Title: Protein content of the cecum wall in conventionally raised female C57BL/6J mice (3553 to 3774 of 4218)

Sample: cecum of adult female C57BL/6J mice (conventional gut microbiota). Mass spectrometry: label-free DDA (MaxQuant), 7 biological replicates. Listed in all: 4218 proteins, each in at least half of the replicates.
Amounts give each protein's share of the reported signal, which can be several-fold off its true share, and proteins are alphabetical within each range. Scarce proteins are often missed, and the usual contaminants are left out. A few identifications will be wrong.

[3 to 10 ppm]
Ablim2 (Actin-binding LIM protein 2); Agps (Alkyldihydroxyacetonephosphate synthase, peroxisomal); Alg9 (Alpha-1,2-mannosyltransferase ALG9); Atg4b (Cysteine protease ATG4B); Atp8a1 (Phospholipid-transporting ATPase IA); Ccdc9 (Coiled-coil domain-containing protein 9); Cdc26 (Anaphase-promoting complex subunit CDC26); Cggbp1 (CGG triplet repeat-binding protein 1); Chia (Acidic mammalian chitinase); Commd1 (COMM domain-containing protein 1); Cpsf1 (Cleavage and polyadenylation specificity factor subunit 1); Cybc1 (Cytochrome b-245 chaperone 1); Dennd10 (DENN domain-containing protein 10); Dido1 (Death-inducer obliterator 1); Emc4 (ER membrane protein complex subunit 4); Emc7 (Endoplasmic reticulum membrane protein complex subunit 7); Exoc2 (Exocyst complex component 2); Exoc6b (Exocyst complex component 6B); Fam3c (Protein FAM3C); Gnai1 (Guanine nucleotide-binding protein G(i) subunit alpha-1); Hsbp1 (Heat shock factor-binding protein 1); Isoc2b (Isochorismatase domain-containing protein 2B).
Krtcap3 (Keratinocyte-associated protein 3); Lnpk (Endoplasmic reticulum junction formation protein lunapark); Lrrc1 (Leucine-rich repeat-containing protein 1); Lsm12 (Protein LSM12); Lyar (Cell growth-regulating nucleolar protein); Man2b2 (Epididymis-specific alpha-mannosidase); Map7d1 (MAP7 domain-containing protein 1); Mndal (Myeloid cell nuclear differentiation antigen-like protein); Mpp7 (MAGUK p55 subfamily member 7); Mrpl18 (Large ribosomal subunit protein uL18m); Mrpl48 (Large ribosomal subunit protein mL48); Mrps24 (Small ribosomal subunit protein uS3m); Noxa1 (NADPH oxidase activator 1); Nudcd1 (NudC domain-containing protein 1); Oasl1 (2'-5'-oligoadenylate synthase-like protein 1); Osgep (tRNA N6-adenosine threonylcarbamoyltransferase); Pank3 (Pantothenate kinase 3); Pde3a (cGMP-inhibited 3',5'-cyclic phosphodiesterase 3A); Pdk1 ([Pyruvate dehydrogenase (acetyl-transferring)] kinase isozyme 1, mitochondrial); Pecam1 (Platelet endothelial cell adhesion molecule); Ppig (Peptidyl-prolyl cis-trans isomerase G); Ppp4r1 (Serine/threonine-protein phosphatase 4 regulatory subunit 1).
Rap1gap2 (Rap1 GTPase-activating protein 2); Rbpms2 (RNA-binding protein with multiple splicing 2); Riox2 (Ribosomal oxygenase 2); Rwdd1 (RWD domain-containing protein 1); Sbspon (Somatomedin-B and thrombospondin type-1 domain-containing protein); Scrn1 (Secernin-1); Sdsl (Serine dehydratase-like); Snapin (SNARE-associated protein Snapin); Snx17 (Sorting nexin-17); Timm17b (Mitochondrial import inner membrane translocase subunit Tim17-B); Tox4 (TOX high mobility group box family member 4); Trappc12 (Trafficking protein particle complex subunit 12); Trappc2l (Trafficking protein particle complex subunit 2-like protein); Trp53i11 (Tumor protein p53-inducible protein 11); Trpm4 (Transient receptor potential cation channel subfamily M member 4); Ubp1/Tfcp2 (Upstream-binding protein 1); Usp24 (Ubiquitin carboxyl-terminal hydrolase 24); Vps35l (VPS35 endosomal protein-sorting factor-like); Wapl (Wings apart-like protein homolog); Yy1 (Transcriptional repressor protein YY1); Zbtb7b (Zinc finger and BTB domain-containing protein 7B); Znf638 (Zinc finger protein 638).

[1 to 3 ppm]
Abhd16a (Phosphatidylserine lipase ABHD16A); Acaa1b (3-ketoacyl-CoA thiolase B, peroxisomal); Agpat1 (1-acyl-sn-glycerol-3-phosphate acyltransferase alpha); Aifm2 (Ferroptosis suppressor protein 1); Aktip (AKT-interacting protein); Ambp (Protein AMBP); Ank2 (Ankyrin-2); Ankrd17 (Ankyrin repeat domain-containing protein 17); Ano6 (Anoctamin-6); Aqr (RNA helicase aquarius).
Arap1 (Arf-GAP with Rho-GAP domain, ANK repeat and PH domain-containing protein 1); Arhgap12 (Rho GTPase-activating protein 12); Arih2 (E3 ubiquitin-protein ligase ARIH2); Atp6v1f (V-type proton ATPase subunit F); Atrx (Transcriptional regulator ATRX); Bacc1 (BPTF-associated chromatin complex component 1); Bag5 (BAG family molecular chaperone regulator 5); Bnip1 (Vesicle transport protein SEC20); Bpgm (Bisphosphoglycerate mutase); C1qb (Complement C1q subcomponent subunit B).
Ccs (Copper chaperone for superoxide dismutase); Cd163 (Scavenger receptor cysteine-rich type 1 protein M130); Cdc73 (Parafibromin); Chchd1 (Small ribosomal subunit protein mS37); Chkb (Choline/ethanolamine kinase); Clec3b (Tetranectin); Cma1 (Chymase); Cnot9 (CCR4-NOT transcription complex subunit 9); Cobl (Protein cordon-bleu); Commd2 (COMM domain-containing protein 2).
Cpeb4 (Cytoplasmic polyadenylation element-binding protein 4); Cpne2 (Copine-2); Cpsf3 (Cleavage and polyadenylation specificity factor subunit 3); Crlf3 (Cytokine receptor-like factor 3); Cryzl2 (Quinone oxidoreductase-like protein 2); Ctsf (Cathepsin F); Cwf19l1 (CWF19-like protein 1); Cyb5r1 (NADH-cytochrome b5 reductase 1); Cyria (CYFIP-related Rac1 interactor A); D17h6s53e (Uncharacterized protein C6orf47 homolog).
Dars2 (Aspartate--tRNA ligase, mitochondrial); Ddx27 (Probable ATP-dependent RNA helicase DDX27); Dhodh (Dihydroorotate dehydrogenase (quinone), mitochondrial); Dhx32 (Putative pre-mRNA-splicing factor ATP-dependent RNA helicase DHX32); Dpp8 (Dipeptidyl peptidase 8); Dpysl5 (Dihydropyrimidinase-related protein 5); Eif4e3 (Eukaryotic translation initiation factor 4E type 3); Faf1 (FAS-associated factor 1); Flot2 (Flotillin-2); Fntb (Protein farnesyltransferase subunit beta).
Gab1 (GRB2-associated-binding protein 1); Gucy1b1 (Guanylate cyclase soluble subunit beta-1); Hspbp1 (Hsp70-binding protein 1); Igsf10 (Immunoglobulin superfamily member 10); Inip (SOSS complex subunit C); Irak4 (Interleukin-1 receptor-associated kinase 4); Isy1 (Pre-mRNA-splicing factor ISY1 homolog); Itpr1 (Inositol 1,4,5-trisphosphate-gated calcium channel ITPR1); Jagn1 (Protein jagunal homolog 1); Jak1 (Tyrosine-protein kinase JAK1).
Keap1 (Kelch-like ECH-associated protein 1); Kif1c (Kinesin-like protein KIF1C); Kif21a (Kinesin-like protein KIF21A); Kyat1 (Kynurenine--oxoglutarate transaminase 1); Ldhd (Probable D-lactate dehydrogenase, mitochondrial); Lrch4 (Leucine-rich repeat and calponin homology domain-containing protein 4); Lrrc7 (Leucine-rich repeat-containing protein 7); Mapkapk2 (MAP kinase-activated protein kinase 2); Mcpt1 (Mast cell protease 1); Mfn2 (Mitofusin-2).
Minpp1 (Multiple inositol polyphosphate phosphatase 1); Mpc1 (Mitochondrial pyruvate carrier 1); Mrpl33 (Large ribosomal subunit protein bL33m); Mrrf (Ribosome-recycling factor, mitochondrial); Mrtfb (Myocardin-related transcription factor B); Msmo1 (Methylsterol monooxygenase 1); Mtmr9 (Myotubularin-related protein 9); Nadsyn1 (Glutamine-dependent NAD(+) synthetase); Necap1 (Adaptin ear-binding coat-associated protein 1); Nelfe (Negative elongation factor E).
Nemf (Ribosome quality control complex subunit NEMF); Nfix (Nuclear factor 1 X-type); Npl (N-acetylneuraminate lyase); Nup107 (Nuclear pore complex protein Nup107); Nup43 (Nucleoporin Nup43); Ormdl2 (ORM1-like protein 2); Osbpl2 (Oxysterol-binding protein-related protein 2); Oxa1l (Mitochondrial inner membrane protein OXA1L); Paqr4 (Progestin and adipoQ receptor family member 4); Pbld1 (Phenazine biosynthesis-like domain-containing protein 1).
Pcolce (Procollagen C-endopeptidase enhancer 1); Pctp (Phosphatidylcholine transfer protein); Pde4dip (Myomegalin); Pdzk1 (Na(+)/H(+) exchange regulatory cofactor NHE-RF3); Pggt1b (Geranylgeranyl transferase type-1 subunit beta); Pnn (Pinin); Podxl (Podocalyxin); Ppip5k2 (Inositol hexakisphosphate and diphosphoinositol-pentakisphosphate kinase 2); Ppp4r2 (Serine/threonine-protein phosphatase 4 regulatory subunit 2); Prom1 (Prominin-1).
Prpf38a (Pre-mRNA-splicing factor 38A); Psmf1 (Proteasome inhibitor PI31 subunit); Pter (N-acetyltaurine hydrolase); Ptprk (Receptor-type tyrosine-protein phosphatase kappa); Q5EBG8 (Uncharacterized protein C1orf50 homolog); Q9CRC3 (UPF0235 protein C15orf40 homolog); Qrich1 (Transcriptional regulator QRICH1); Rab3d (Ras-related protein Rab-3D); Rab3gap2 (Rab3 GTPase-activating protein non-catalytic subunit); Rbfox2/Rbfox1/Rbfox3 (RNA binding protein fox-1 homolog 2).
Rbm17 (Splicing factor 45); Rfc3 (Replication factor C subunit 3); Rflnb (Refilin-B); Rims1 (Regulating synaptic membrane exocytosis protein 1); Ripk1 (Receptor-interacting serine/threonine-protein kinase 1); Rnaseh2a (Ribonuclease H2 subunit A); Rrp12 (RRP12-like protein); S100a14 (Protein S100-A14); Sdhd (Succinate dehydrogenase [ubiquinone] cytochrome b small subunit, mitochondrial); Septin4 (Septin-4).
Serpind1 (Heparin cofactor 2); Sestd1 (SEC14 domain and spectrin repeat-containing protein 1); Shroom3 (Protein Shroom3); Slc25a51 (Mitochondrial nicotinamide adenine dinucleotide transporter SLC25A51); Slc2a1 (Solute carrier family 2, facilitated glucose transporter member 1); Slc35e1 (Solute carrier family 35 member E1); Slc4a1 (Band 3 anion transport protein); Soat1 (Sterol O-acyltransferase 1); Sort1 (Sortilin); Srpra (Signal recognition particle receptor subunit alpha).
Sspn (Sarcospan); Strbp (Spermatid perinuclear RNA-binding protein); Tbc1d1 (TBC1 domain family member 1); Tbcel (Tubulin-specific chaperone cofactor E-like protein); Thbd (Thrombomodulin); Thoc6 (THO complex subunit 6 homolog); Thumpd3 (tRNA (guanine(6)-N(2))-methyltransferase THUMP3); Tmc4 (Voltage-gated chloride channel TMC4); Tmem263 (Transmembrane protein 263); Tnfaip8 (Tumor necrosis factor alpha-induced protein 8).
Trappc6b (Trafficking protein particle complex subunit 6B); Tubg1/Tubg2 (Tubulin gamma-1 chain); Ube3c (Ubiquitin-protein ligase E3C); Ufsp2 (Ufm1-specific protease 2); Uqcc1 (Ubiquinol-cytochrome c reductase complex assembly factor 1); Urah (5-hydroxyisourate hydrolase); Use1 (Vesicle transport protein USE1); Vkorc1l1 (Vitamin K epoxide reductase complex subunit 1-like protein 1); Vps18 (Vacuolar protein sorting-associated protein 18 homolog); Vps4a (Vacuolar protein sorting-associated protein 4A).
Washc1 (WASH complex subunit 1); Wbp2 (WW domain-binding protein 2); Xpnpep3 (Xaa-Pro aminopeptidase 3); Yipf5 (Protein YIPF5); Ylpm1 (YLP motif-containing protein 1); Zcchc8 (Zinc finger CCHC domain-containing protein 8).